## 3,4-Dihydroxyhydrocinnamic acid

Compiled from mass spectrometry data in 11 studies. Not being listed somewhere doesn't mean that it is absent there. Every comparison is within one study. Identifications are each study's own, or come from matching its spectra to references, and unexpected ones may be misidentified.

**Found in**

  feces (Homo sapiens)  3 studies
  feces (Felis catus)  1 study
  urine (Homo sapiens)  1 study
  intestinal lumen (Homo sapiens)  1 study
  stool (Homo sapiens)  1 study
  bone marrow-derived macrophages (Mus musculus)  1 study
  cecal contents (Mus musculus with Clostridium sporogenes)  1 study
  feces (Mus musculus with Clostridium sporogenes)  1 study
  blood serum (Mus musculus)  1 study
  urine (Mus musculus)  1 study
  CD8+ T cells (Mus musculus)  1 study
  feces (Sus scrofa)  1 study
  feces (Sus scrofa with Escherichia coli)  1 study
  feces (microbial community with Canis lupus familiaris)  1 study

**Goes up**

  feces of healthy adult domestic shorthair research cats; clindamycin with synbiotic (end of 21-day treatment) vs baseline: 2-fold (n=7)
  feces of children; 6 months vs 2.5 months of age: 100-fold (n=192)

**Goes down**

  feces of healthy adult domestic shorthair cats; clindamycin with placebo (days 26-28) vs baseline: 2.6-fold (n=8)
  feces of healthy adult domestic shorthair cats; clindamycin with synbiotic (days 26-28) vs baseline: 1.8-fold (n=8)
  urine of germ-free Swiss Webster mice mono-colonized with Clostridium sporogenes; fldC mutant vs wild-type Clostridium sporogenes colonization: 8.5-fold (n=3)